== cysP – Thiosulfate-binding protein in Escherichia coli [P16700] ==

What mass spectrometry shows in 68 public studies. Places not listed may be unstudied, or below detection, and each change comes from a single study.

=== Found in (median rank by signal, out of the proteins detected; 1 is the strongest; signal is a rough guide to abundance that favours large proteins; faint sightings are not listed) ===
  cultured cells | rank 340 of 1700 (58 studies, middle half 220 to 610)
  cultured cells (Escherichia coli with Piromyces finnis) | rank 460 of 1600 (1 study)
  biofilm | rank 770 of 2100 (2 studies, 740 to 790)
  cultured cells (Escherichia coli with Escherichia phage hildybeyeler) | rank 860 of 2400 (1 study)
  adhered cells | rank 610 of 1000 (1 study)
  cultured cells (Escherichia coli with Escherichia virus T7) | rank 1600 of 2700 (1 study)
  SNU-C5 cells (Homo sapiens with Escherichia coli) | rank 6200 of 9100 (1 study)

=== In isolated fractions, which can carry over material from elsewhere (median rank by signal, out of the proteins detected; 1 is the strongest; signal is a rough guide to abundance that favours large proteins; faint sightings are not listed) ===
  cultured cells, cell surface | rank 33 of 700 (1 study)
  cultured cells, insoluble fraction | rank 180 of 2100 (1 study)
  cultured cells, extracellular vesicles | rank 110 of 580 (1 study)
  cultured cells, protein aggregates | rank 280 of 2400 (1 study)
  cultured cells, soluble fraction | rank 370 of 2100 (1 study)
  cultured cells, OOPS interphase | rank 310 of 1100 (1 study)
  culture medium (Escherichia phage lambda with Escherichia coli) | rank 430 of 1500 (1 study)

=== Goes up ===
  dnaKJ and lon deletion vs wild type [Escherichia coli MG1655 cells grown in LB]: 1.5x (n=2)
  CP4-57 prophage deletion vs wild type, mid-log in LB [Escherichia coli BW25113 cultures]: 1.5x (n=3)
  editing-deficient IleRS vs wild-type IleRS, both with clpB deletion and valine added [Escherichia coli K-12 cells]: 2.3x (n=4)
  editing-deficient IleRS vs wild-type IleRS, both with clpB deletion and norvaline added [Escherichia coli K-12 cells]: 2.1x (n=4)
  valine added vs no addition, editing-deficient IleRS with clpB deletion [Escherichia coli K-12 cells]: 2.2x (n=4)
  norvaline added vs no addition, editing-deficient IleRS with clpB deletion [Escherichia coli K-12 cells]: 2.1x (n=4); this study has 2 more such comparisons
  early stationary phase vs exponential phase [Escherichia coli K-12 DH5α cells grown in M9LB medium]: 2x (n=3)
  5x rnpA49 amplification vs rnpA49 parent, both at 30 C [Escherichia coli K-12 MG1655 cultures]: 1.6x (n=2)
  5x rnpA49 amplification vs rnpA49 parent, both at 40 C [Escherichia coli K-12 MG1655 cultures]: 1.4x (n=2)
  stationary phase (22 h) vs exponential phase (3 h) [Escherichia coli BLR(DE3) cells grown in Luria Bertani broth]: 4.6x (n=5)
  tolC ybjP double deletion vs wild type, exponential phase [Escherichia coli BW25113 cells grown in Mueller Hinton broth, exponential phase]: 1.6x (n=3)
  Resc4 expression vs natural metC expression [soluble fraction of E. coli delta metC cells grown in minimal medium to stationary phase]: 1.7x (n=3)

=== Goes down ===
  periplasmic hGH production (DsbA signal peptide) vs empty vector [Escherichia coli W3110 Δrha cells carrying a rhamnose-inducible expression vector, grown in LB]: quantified only in empty vector (n=3)
  periplasmic hGH production (Hbp signal peptide) vs empty vector [Escherichia coli W3110 Δrha cells carrying a rhamnose-inducible expression vector, grown in LB]: 2.5x (n=3)
  periplasmic hGH production (OmpA signal peptide) vs empty vector [Escherichia coli W3110 Δrha cells carrying a rhamnose-inducible expression vector, grown in LB]: quantified only in empty vector (n=3)
  periplasmic hGH production (PhoA signal peptide) vs empty vector [Escherichia coli W3110 Δrha cells carrying a rhamnose-inducible expression vector, grown in LB]: 4.4x (n=3)
  90 min outgrowth vs stationary phase (0 min) [Escherichia coli K-12 cells growing in LB]: 4.8x (n=2)
  exponential phase vs lag phase [Escherichia coli K-12 DH5α cells grown in M9LB medium]: 1.6x (n=3)
  tusA deletion vs wild type [Escherichia coli BW25113 cells grown anaerobically in LB with nitrate]: 2x (n=3)
  corramycin (0.125x MIC) vs DMSO [Escherichia coli ATCC 25922 cells grown in LB to early stationary phase]: 1.9x (n=4)
  evolved K4Me2 vs K4e parental strain, during mevalonate production [engineered formatotrophic Escherichia coli K4 strains carrying the mevalonate pathway plasmid]: 1.7x (n=4)
  glucose plus casamino acids vs glucose only, wild type [Escherichia coli BW25113 cells grown in M9 minimal medium]: 2.6x (n=3)
  glucose plus casamino acids vs glucose only, argR deletion [Escherichia coli BW25113 cells grown in M9 minimal medium]: 7.9x (n=3)
  glucose plus casamino acids vs glucose only, strain LY177 [Escherichia coli cells grown in M9 minimal medium]: 2.5x (n=3)

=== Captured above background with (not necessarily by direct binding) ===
  PL8 probe enrichment vs DMSO [probe-labelled proteins enriched from live Escherichia coli K12 ΔpdxJ cells]: 2.2x (n=3)

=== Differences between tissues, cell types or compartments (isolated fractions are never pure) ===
  outer membrane vesicles vs parent whole bacteria [Escherichia coli cultured cells]: 2.3x lower (n=3)